## Cricetulus griseus I79_004830 – Importin-9

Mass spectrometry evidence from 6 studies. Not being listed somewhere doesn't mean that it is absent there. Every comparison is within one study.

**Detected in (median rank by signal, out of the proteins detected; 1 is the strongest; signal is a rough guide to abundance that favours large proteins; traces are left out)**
- CHO-K1 cells	rank 440 of 3700 (4 studies, 340 to 1000)
- CHO-K1GS cells	rank 1900 of 4700 (1 study)

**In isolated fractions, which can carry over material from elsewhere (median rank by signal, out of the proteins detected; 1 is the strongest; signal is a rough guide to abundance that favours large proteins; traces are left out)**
- CHO cells, subcellular fractions pooled	rank 1200 of 4600 (1 study)

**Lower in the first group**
- CHO DP-12 cells in fed-batch suspension culture, day 6; concentrated feed (hyperosmolality) vs control medium addition, day 6: 3.4x (n=4)